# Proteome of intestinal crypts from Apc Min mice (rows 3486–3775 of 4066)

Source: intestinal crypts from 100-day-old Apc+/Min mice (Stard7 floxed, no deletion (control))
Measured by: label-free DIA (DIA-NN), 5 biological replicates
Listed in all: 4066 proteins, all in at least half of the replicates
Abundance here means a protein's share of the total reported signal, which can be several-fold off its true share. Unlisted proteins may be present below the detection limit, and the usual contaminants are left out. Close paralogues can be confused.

Eif4g3  8.8 ppm
Baz2a  8.8 ppm
Adcy6  8.8 ppm
Nudt21  8.8 ppm
Ifi27l2b  8.8 ppm
Sephs1  8.7 ppm
Adh5  8.7 ppm
Dyrk1a  8.7 ppm
Zdhhc20  8.6 ppm
P33monox  8.6 ppm
Kif15  8.6 ppm, seen in 4 of 5
Gbp2  8.6 ppm
Ncapd2  8.6 ppm
Eif2b4  8.6 ppm
H1f10  8.6 ppm, seen in 4 of 5
Gpatch1  8.6 ppm
Nde1/Ndel1  8.6 ppm
Igkv9-120  8.6 ppm
Epx  8.6 ppm
Pik3c2a  8.5 ppm
Pycr1  8.5 ppm
Gsta2/Gsta1  8.5 ppm
Septin2  8.5 ppm
Flrt3  8.5 ppm
Emc10  8.5 ppm
Rps6ka4  8.5 ppm
Lyrm2  8.5 ppm
Gtf3c5  8.5 ppm
Lrrc66  8.5 ppm
Kif3b  8.5 ppm
Tm9sf4  8.5 ppm
Ltbp4  8.5 ppm, seen in 4 of 5
Epsti1  8.5 ppm, seen in 4 of 5
Rela  8.4 ppm
Stx8  8.4 ppm, seen in 4 of 5
Farp2  8.4 ppm
Asah1  8.4 ppm
Zc2hc1a  8.4 ppm
Adam10  8.4 ppm
Ccdc12  8.4 ppm
Spats2  8.4 ppm
Lman2  8.4 ppm
Nt5c3b  8.4 ppm
Ppp1r8  8.4 ppm
Rbms2  8.4 ppm
Rab1a  8.3 ppm
Dctn6  8.3 ppm
Fsip2  8.3 ppm
Usf1  8.3 ppm
Sorl1  8.3 ppm
Mta3  8.3 ppm
Serpinc1  8.3 ppm
Nck1  8.3 ppm
Tfip11  8.3 ppm
Nfatc1  8.2 ppm
Oard1  8.2 ppm
Tmbim6  8.2 ppm
Dnlz  8.2 ppm, seen in 4 of 5
Lypla1  8.2 ppm
Lmtk2  8.2 ppm
Atp6v1c1  8.2 ppm
Hpx  8.2 ppm
Slc25a22  8.2 ppm
Ncaph  8.2 ppm
Cops3  8.2 ppm
Uchl5  8.2 ppm
Prkd2  8.1 ppm
Ern2  8.1 ppm
Taco1  8.1 ppm
Spice1  8.1 ppm
Acox1  8.1 ppm
Tmcc1  8.1 ppm
Pds5b  8.1 ppm
Kansl2  8.1 ppm
Maip1  8.1 ppm
Cog8  8.1 ppm
Casp9  8 ppm
Mier1  8 ppm, seen in 4 of 5
S100a4  8 ppm
Ddx6  8 ppm
Ptcd2  8 ppm
Elp4  8 ppm
Fis1  8 ppm
Araf  8 ppm
Qsox2  8 ppm
Fryl  8 ppm
Syf2  7.9 ppm
Dcaf8  7.9 ppm
Atp2c2  7.9 ppm, seen in 4 of 5
Exoc6  7.9 ppm
Sdad1  7.9 ppm
Kansl1  7.9 ppm, seen in 4 of 5
Hectd1  7.9 ppm
Mov10  7.9 ppm
Usp16  7.9 ppm
Lrch3  7.9 ppm
Ubxn4  7.9 ppm
Fermt2  7.9 ppm
Twf2  7.8 ppm
Cbx1  7.8 ppm
Jpt2  7.8 ppm
Washc1  7.8 ppm, seen in 3 of 5
Cr1l  7.8 ppm
Sdr39u1  7.8 ppm
Prkg2  7.8 ppm
Apol10a  7.8 ppm, seen in 4 of 5
Ssu72  7.8 ppm
Ngef  7.8 ppm
Utp15  7.8 ppm
Dnajb12  7.7 ppm
Stk4  7.7 ppm
Map7d1  7.7 ppm
Hectd3  7.7 ppm
Ddx52  7.7 ppm, seen in 4 of 5
Cpsf4  7.7 ppm
Nadsyn1  7.6 ppm
Reep5  7.6 ppm
Cbx8  7.6 ppm
Slc7a5  7.6 ppm
Rragd/Rragc  7.6 ppm, seen in 3 of 5
Nek9  7.6 ppm
Atp6v0a1  7.6 ppm
Fmo2  7.6 ppm
Akr1c12  7.6 ppm
Fbh1  7.6 ppm
Cgnl1  7.6 ppm
Dnmbp  7.6 ppm
Cpne3  7.5 ppm
Pdap1  7.5 ppm
Reps2  7.5 ppm
Trpm4  7.5 ppm
Plcg1  7.5 ppm
Dgat1  7.5 ppm, seen in 4 of 5
Eif5b  7.4 ppm
Smg1  7.4 ppm
Znf771  7.4 ppm
Gvin1  7.4 ppm
Pecr  7.4 ppm
Uri1  7.4 ppm
Max  7.4 ppm
Fhip1b  7.4 ppm, seen in 4 of 5
Col6a3  7.4 ppm
Mrm3  7.3 ppm
Srrm1  7.3 ppm
Ppp5c  7.3 ppm
Wdr18  7.3 ppm
Dhrs13  7.3 ppm
Ascc2  7.3 ppm, seen in 3 of 5
Crnkl1  7.2 ppm, seen in 4 of 5
Eif4e  7.2 ppm
Rdx  7.2 ppm, seen in 4 of 5
Rbfa  7.2 ppm
Pdzd8  7.2 ppm
Lrrfip1  7.2 ppm
Wdtc1  7.2 ppm, seen in 4 of 5
Ptgfrn  7.2 ppm
Strap  7.2 ppm
Tmc5  7.1 ppm
Kcnq1  7.1 ppm
Bckdk  7.1 ppm
Repin1  7.1 ppm, seen in 4 of 5
Mtpn  7.1 ppm
Col18a1  7.1 ppm, seen in 3 of 5
Gps1  7.1 ppm
Ralb  7.1 ppm
Nit1  7.1 ppm
Cps1  7 ppm, seen in 4 of 5
Pip4k2c  7 ppm
Rassf6  7 ppm, seen in 4 of 5
Kmt2d  7 ppm
Camp  7 ppm
Ppt1  7 ppm
Chmp7  7 ppm
Arsb  7 ppm, seen in 3 of 5
Map3k11  6.9 ppm
Reg3b  6.9 ppm, seen in 3 of 5
Mrps10  6.9 ppm
Pcsk1  6.9 ppm
Cep350  6.9 ppm, seen in 4 of 5
Rrp7a  6.9 ppm
Wnk2  6.9 ppm
Hsd17b13/Hsd17b11  6.9 ppm
Nsdhl  6.8 ppm
Casp6  6.8 ppm
Mrm1  6.8 ppm, seen in 3 of 5
Igkv5-43  6.8 ppm
Aftph  6.8 ppm
Pkn2  6.8 ppm
Etv6  6.8 ppm
Dhfr  6.8 ppm
Ergic1  6.8 ppm
Ptpn6  6.8 ppm
Sardh  6.7 ppm, seen in 4 of 5
Eif4e2  6.7 ppm
Clasp1  6.7 ppm
Wdr70  6.7 ppm
Clcn7  6.7 ppm
Etfrf1  6.6 ppm
Sgsm3  6.6 ppm
Rtf2  6.6 ppm
Mapre2  6.6 ppm
Dnaja2  6.6 ppm
Spag9  6.5 ppm
Rab27b  6.5 ppm, seen in 4 of 5
Ccdc68  6.5 ppm
Dmap1  6.5 ppm
Nfatc2  6.5 ppm
Kyat1  6.5 ppm
Rsbn1l  6.5 ppm
Mbnl3  6.5 ppm
Mmp15  6.4 ppm
Vamp8  6.4 ppm
Kmt2b  6.4 ppm
Rif1  6.4 ppm
Ccdc137  6.3 ppm
Ccdc127  6.3 ppm, seen in 4 of 5
Gprc5a  6.3 ppm
Marveld2  6.3 ppm
Ap1s1  6.3 ppm
Ppp3ca  6.3 ppm
Gpt2  6.3 ppm
Kat7  6.3 ppm
Derl1  6.2 ppm
Exoc4  6.2 ppm
Bcar3  6.2 ppm
Faf1  6.2 ppm
Ncaph2  6.1 ppm
Mtx1  6.1 ppm
Mbd3  6.1 ppm, seen in 4 of 5
Col6a1  6.1 ppm, seen in 4 of 5
Sod2  6 ppm, seen in 4 of 5
Capns1  6 ppm
Keap1  6 ppm, seen in 4 of 5
Tnrc6b  6 ppm
Ckm  6 ppm
Vrk3  6 ppm
Gpx7  6 ppm, seen in 4 of 5
Rabgef1  5.9 ppm, seen in 4 of 5
Cdk12  5.9 ppm
Gnb1/Gnb2  5.9 ppm, seen in 4 of 5
Tent4b  5.9 ppm
Arhgef38  5.9 ppm, seen in 4 of 5
Yap1  5.8 ppm
Q91Z58 – Uncharacterized protein C6orf132 homolog  5.8 ppm
Birc6  5.8 ppm
Pamr1  5.8 ppm
Sowahc  5.8 ppm, seen in 4 of 5
Pelo  5.7 ppm, seen in 4 of 5
Setd3  5.7 ppm
Zfp185  5.7 ppm
Bspry  5.7 ppm
Usp10  5.7 ppm
Dock6  5.7 ppm
Mcmbp  5.7 ppm
Tmc4  5.7 ppm, seen in 3 of 5
Ppp1cb  5.6 ppm
Atrx  5.6 ppm
Fbxo38  5.6 ppm
Galns  5.6 ppm
Kdm3a  5.6 ppm
Zzef1  5.6 ppm
Ppil2  5.6 ppm
Tnrc18  5.6 ppm, seen in 4 of 5
Mrpl37  5.6 ppm
Sike1  5.5 ppm
Anapc1  5.5 ppm, seen in 4 of 5
Aldh1l2  5.5 ppm
Atraid  5.5 ppm, seen in 4 of 5
Stk25  5.5 ppm
Col4a2  5.5 ppm
Tbk1  5.5 ppm
Paox  5.5 ppm, seen in 3 of 5
Dffa  5.5 ppm, seen in 3 of 5
Ago1  5.4 ppm, seen in 4 of 5
Tbl2  5.4 ppm
U2af1l4/U2af1  5.4 ppm
Gstm5  5.4 ppm
Tlk1  5.4 ppm
Vhl  5.4 ppm
Magi3  5.4 ppm
Nbn  5.3 ppm
Jakmip1  5.3 ppm
Tbc1d12  5.3 ppm
Dicer1  5.3 ppm
Shkbp1  5.3 ppm
Mapkapk3  5.3 ppm, seen in 4 of 5
Actbl2  5.3 ppm
Rhob  5.3 ppm
Rras2  5.3 ppm
Scaf8  5.3 ppm